NCU03401 Prefoldin subunit 4 in Neurospora crassa

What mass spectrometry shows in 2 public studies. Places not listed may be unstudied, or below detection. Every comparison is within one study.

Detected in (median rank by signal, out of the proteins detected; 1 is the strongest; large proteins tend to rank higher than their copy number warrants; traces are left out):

• cultured cells	#1900 of 3600 (1 study)
• conidia	#2300 of 3600 (1 study)
• mycelium	#2400 of 3600 (1 study)